**Tc00.1047053509505.10 protein disulfide-isomerase in Trypanosoma cruzi [Q4D004]**

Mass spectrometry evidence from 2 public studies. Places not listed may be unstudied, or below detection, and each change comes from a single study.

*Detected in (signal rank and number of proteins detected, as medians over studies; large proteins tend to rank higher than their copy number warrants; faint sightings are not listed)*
- amastigotes — #190 of 4700 (1 study)
- epimastigotes — #270 of 7500 (1 study)
- trypomastigotes — #280 of 3400 (1 study)
- cultured cells — #600 of 1900 (1 study)